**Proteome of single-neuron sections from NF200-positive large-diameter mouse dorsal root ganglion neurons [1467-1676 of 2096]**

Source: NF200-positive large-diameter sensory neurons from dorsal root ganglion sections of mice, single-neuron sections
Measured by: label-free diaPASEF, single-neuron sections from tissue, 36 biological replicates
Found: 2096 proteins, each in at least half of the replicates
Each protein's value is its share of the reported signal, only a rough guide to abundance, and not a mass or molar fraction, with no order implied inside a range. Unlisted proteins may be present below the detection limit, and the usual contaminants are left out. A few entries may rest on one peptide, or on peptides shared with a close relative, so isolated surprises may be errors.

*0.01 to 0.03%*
Acetoacetyl-CoA synthetase (Aacs)
ATP-binding cassette sub-family D member 3 (Abcd3)
Isobutyryl-CoA dehydrogenase, mitochondrial (Acad8)
Complex I assembly factor ACAD9, mitochondrial (Acad9)
Long-chain-fatty-acid--CoA ligase 1 (Acsl1)
ATPase family gene 2 protein homolog B (Afg2b)
Arf-GAP with GTPase, ANK repeat and PH domain-containing protein 3 (Agap3)
Alkaline phosphatase, tissue-nonspecific isozyme (Alpl)
E3 ubiquitin-protein ligase AMFR (Amfr)
Amyloid-beta A4 precursor protein-binding family A member 1 (Apba1)
Acylamino-acid-releasing enzyme (Apeh)
Brefeldin A-inhibited guanine nucleotide-exchange protein 1 (Arfgef1)
Arf-GAP with SH3 domain, ANK repeat and PH domain-containing protein 1 (Asap1)
Aspartoacylase (Aspa)
Argininosuccinate synthase (Ass1)
Outer mitochondrial transmembrane helix translocase (Atad1)
Cysteine protease ATG4B (Atg4b)
Bifunctional purine biosynthesis protein ATIC (Atic)
Atlastin-3 (Atl3)
Copper transport protein ATOX1 (Atox1)
Sodium/potassium-transporting ATPase subunit beta-2 (Atp1b2)
ATP synthase F(0) complex subunit k, mitochondrial (Atp5mk)
BAR/IMD domain-containing adapter protein 2-like 1 (Baiap2l1)
2-oxoisovalerate dehydrogenase subunit alpha, mitochondrial (Bckdha)
2-oxoisovalerate dehydrogenase subunit beta, mitochondrial (Bckdhb)
D-beta-hydroxybutyrate dehydrogenase, mitochondrial (Bdh1)
Biliverdin reductase A (Blvra)
BolA-like protein 2 (Bola2)
BLOC-1-related complex subunit 7 (Borcs7)
Golgi-resident adenosine 3',5'-bisphosphate 3'-phosphatase (Bpnt2)
eIF5-mimic protein 2 (Bzw1)
Caspase recruitment domain-containing protein 19 (Card19)
Cell division cycle 5-like protein (Cdc5l)
Centrosomal protein of 170 kDa (Cep170)
Chloride intracellular channel protein 4 (Clic4)
N-acylneuraminate cytidylyltransferase (Cmas)
COX assembly mitochondrial protein homolog (Cmc1)
Contactin-1 (Cntn1)
Conserved oligomeric Golgi complex subunit 2 (Cog2)
Conserved oligomeric Golgi complex subunit 3 (Cog3)
Coronin-2B (Coro2b)
Coronin-6 (Coro6)
Carboxypeptidase E (Cpe)
Copine-1 (Cpne1)
Adapter molecule crk (Crk)
CBP80/20-dependent translation initiation factor (Ctif)
Cullin-3 (Cul3)
Lanosterol 14-alpha demethylase (Cyp51a1)
ATP-dependent RNA helicase DDX42 (Ddx42)
DNA fragmentation factor subunit alpha (Dffa)
ATP-dependent RNA helicase DHX8 (Dhx8)
Dystrophin (Dmd)
DmX-like protein 2 (Dmxl2)
Dipeptidyl peptidase 2 (Dpp7)
Dynein light chain Tctex-type 3 (Dynlt3)
Enoyl-CoA delta isomerase 1, mitochondrial (Eci1)
Endoplasmic reticulum membrane protein complex subunit 7 (Emc7)
ERI1 exoribonuclease 3 (Eri3)
Endoplasmic reticulum lectin 1 (Erlec1)
ERO1-like protein alpha (Ero1a)
Exostosin-like 2 (Extl2)
Ezrin (Ezr)
Fumarylacetoacetase (Fah)
Oxaloacetate tautomerase Fahd2a, mitochondrial (Fahd2a)
Soluble lamin-associated protein of 75 kDa (Fam169a)
rRNA 2'-O-methyltransferase fibrillarin (Fbl)
Mitochondrial fission 1 protein (Fis1)
Peptidyl-prolyl cis-trans isomerase FKBP5 (Fkbp5)
Flavin-containing monooxygenase 1 (Fmo1)
FSD1-like protein (Fsd1l)
Glucose-6-phosphate 1-dehydrogenase X (G6pdx)
Gamma-aminobutyric acid receptor-associated protein-like 2 (Gabarapl2)
Trifunctional purine biosynthetic protein adenosine-3 (Gart)
Glycerophosphodiester phosphodiesterase 1 (Gde1)
GDP-L-fucose synthase (Gfus)
GMP reductase 1 (Gmpr)
Golgin subfamily A member 1 (Golga1)
Golgi integral membrane protein 4 (Golim4)
Golgi-associated PDZ and coiled-coil motif-containing protein (Gopc)
Glycerol-3-phosphate dehydrogenase 1-like protein (Gpd1l)
Glycogen [starch] synthase, muscle (Gys1)
Histidine ammonia-lyase (Hal)
Histone deacetylase 1 (Hdac1)
Hepatoma-derived growth factor-related protein 2 (Hdgfl2)
Heterogeneous nuclear ribonucleoprotein L-like (Hnrnpll)
Heterogeneous nuclear ribonucleoprotein U-like protein 1 (Hnrnpul1)
Heterochromatin protein 1-binding protein 3 (Hp1bp3)
Protein IMPACT (Impact)
Integrin alpha-7 (Itga7)
Kinesin-like protein KIF3A (Kif3a)
Plasma kallikrein (Klkb1)
Importin subunit alpha-4 (Kpna3)
Protein lin-7 homolog A (Lin7a)
VIP36-like protein (Lman2l)
Lon protease homolog, mitochondrial (Lonp1)
Putative RNA-binding protein Luc7-like 2 (Luc7l2)
Mitofusin-2 (Mfn2)
Mitochondrial pyruvate carrier 2 (Mpc2)
Large ribosomal subunit protein mL45 (Mrpl45)
Small ribosomal subunit protein uS5m (Mrps5)
Phosphatidylinositol-3,5-bisphosphate 3-phosphatase MTMR6 (Mtmr6)
Phosphatidylinositol-3-phosphate phosphatase MTMR7 (Mtmr7)
Metaxin-1 (Mtx1)
c-Myc-binding protein (Mycbp)
Myeloid-derived growth factor (Mydgf)
Unconventional myosin-Ie (Myo1e)
NEDD8-activating enzyme E1 regulatory subunit (Nae1)
N-acetyl-D-glucosamine kinase (Nagk)
Nicotinamide phosphoribosyltransferase (Nampt)
NADH dehydrogenase [ubiquinone] 1 alpha subcomplex subunit 1 (Ndufa1)
NADH dehydrogenase [ubiquinone] 1 alpha subcomplex subunit 6 (Ndufa6)
NADH dehydrogenase [ubiquinone] 1 beta subcomplex subunit 7 (Ndufb7)
Nidogen-2 (Nid2)
Nucleolar and coiled-body phosphoprotein 1 (Nolc1)
Nucleolar protein 56 (Nop56)
Nuclear protein localization protein 4 homolog (Nploc4)
Cleavage and polyadenylation specificity factor subunit 5 (Nudt21)
Optic atrophy 3 protein homolog (Opa3)
Protein OS-9 (Os9)
Propionyl-CoA carboxylase alpha chain, mitochondrial (Pcca)
Propionyl-CoA carboxylase beta chain, mitochondrial (Pccb)
Purkinje cell protein 4-like protein 1 (Pcp4l1)
Xaa-Pro dipeptidase (Pepd)
Prefoldin subunit 4 (Pfdn4)
Phosphatase and actin regulator (Phactr2)
Membrane-associated phosphatidylinositol transfer protein 2 (Pitpnm2)
1-phosphatidylinositol 4,5-bisphosphate phosphodiesterase beta-3 (Plcb3)
Myelin proteolipid protein (Plp1)
Inorganic pyrophosphatase 2, mitochondrial (Ppa2)
Serine/threonine-protein phosphatase 2A 56 kDa regulatory subunit beta isoform (Ppp2r5b)
Serine/threonine-protein phosphatase 5 (Ppp5c)
5'-AMP-activated protein kinase subunit beta-2 (Prkab2)
Pre-mRNA-processing-splicing factor 8 (Prpf8)
RIKEN cDNA 2210010C04 gene (Prss3b)
Phosphoserine aminotransferase (Psat1)
Proteasome subunit beta type-3 (Psmb3)
26S proteasome non-ATPase regulatory subunit 7 (Psmd7)
Proteasome activator complex subunit 1 (Psme1)
Tyrosine-protein phosphatase non-receptor type 11 (Ptpn11)
Tyrosine-protein phosphatase non-receptor type 23 (Ptpn23)
Poly(U)-binding-splicing factor PUF60 (Puf60)
Ras-related protein Rab-1B (Rab1b)
Ras-related protein Rab-6A (Rab6a)
RNA guanine-N7 methyltransferase activating subunit (Ramac)
Ran GTPase-activating protein 1 (Rangap1)
Reticulocalbin-2 (Rcn2)
GTP-binding protein Rheb (Rheb)
N-acetylaspartylglutamate synthase A (Rimkla)
mRNA cap guanine-N(7) methyltransferase (Rnmt)
RUN and FYVE domain-containing protein 2 (Rufy2)
RuvB-like 1 (Ruvbl1)
RuvB-like 2 (Ruvbl2)
Protein S100-A4 (S100a4)
Sacsin (Sacs)
Histone deacetylase complex subunit SAP18 (Sap18)
Protein SEC13 homolog (Sec13)
SEC14-like protein 2 (Sec14l2)
Septin-5 (Septin5)
Leukocyte elastase inhibitor A (Serpinb1a)
Splicing factor 3A subunit 1 (Sf3a1)
SH3 domain-binding protein 1 (Sh3bp1)
Serine hydroxymethyltransferase, mitochondrial (Shmt2)
Signal-induced proliferation-associated 1-like protein 3 (Sipa1l3)
Long-chain fatty acid transport protein 1 (Slc27a1)
Amino acid transporter heavy chain SLC3A2 (Slc3a2)
SWI/SNF complex subunit SMARCC2 (Smarcc2)
U5 small nuclear ribonucleoprotein 200 kDa helicase (Snrnp200)
U1 small nuclear ribonucleoprotein A (Snrpa)
U1 small nuclear ribonucleoprotein C (Snrpc)
Small nuclear ribonucleoprotein F (Snrpf)
Alpha-1-syntrophin (Snta1)
NHP2-like protein 1 (Snu13)
Protein SON (Son)
Sorbin and SH3 domain-containing protein 1 (Sorbs1)
Spastin (Spast)
Spectrin beta chain (Sptbn2)
Signal recognition particle receptor subunit alpha (Srpra)
Signal recognition particle receptor subunit beta (Srprb)
Signal transducer and activator of transcription 1 (Stat1)
Double-stranded RNA-binding protein Staufen homolog 1 (Stau1)
Stathmin-3 (Stmn3)
Striatin (Strn)
Tubulin-specific chaperone D (Tbcd)
Mitochondrial import inner membrane translocase subunit TIM50 (Timm50)
Transmembrane emp24 domain-containing protein 2 (Tmed2)
Lamina-associated polypeptide 2, isoforms alpha/zeta (Tmpo)
Thioredoxin-related transmembrane protein 1 (Tmx1)
Transportin-1 (Tnpo1)
Mitochondrial import receptor subunit TOM40 homolog (Tomm40)
Transformer-2 protein homolog alpha (Tra2a)
Trafficking protein particle complex subunit 3 (Trappc3)
Trafficking regulator of GLUT4 1 (Trarg1)
Tumor susceptibility gene 101 protein (Tsg101)
Testis-specific Y-encoded-like protein 4 (Tspyl4)
Splicing factor U2AF 65 kDa subunit (U2af2)
Ubiquitin-conjugating enzyme E2 E2 (Ube2e2)
Ubiquitin-conjugating enzyme E2 L3 (Ube2l3)
E3 ubiquitin-protein ligase UBR4 (Ubr4)
UBX domain-containing protein 2B (Ubxn2b)
Ubiquinol-cytochrome c reductase complex assembly factor 2 (Uqcc2)
Cytochrome b-c1 complex subunit 9 (Uqcr10)
Ubiquitin carboxyl-terminal hydrolase 10 (Usp10)
Vacuolar protein sorting-associated protein 29 (Vps29)
Vacuolar protein sorting-associated protein 33A (Vps33a)
Vacuolar protein sorting-associated protein 4B (Vps4b)
WD repeat and FYVE domain-containing protein 1 (Wdfy1)
Exportin-1 (Xpo1)
Protein YIPF4 (Yipf4)
Zinc finger protein 936 (Zfp936)
Zyxin (Zyx)